TIGAR, Fructose-2,6-bisphosphatase TIGAR in Gallus gallus

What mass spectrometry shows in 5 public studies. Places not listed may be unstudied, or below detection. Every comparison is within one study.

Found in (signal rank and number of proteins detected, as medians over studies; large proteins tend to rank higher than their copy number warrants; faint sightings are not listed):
  breast muscle | no. 590 of 1300 (1 study)
  midbrain | no. 1700 of 5800 (1 study)
  brain | no. 3100 of 6300 (1 study)
  liver | no. 3500 of 5300 (1 study)
  DT40 cells | no. 3900 of 6100 (1 study)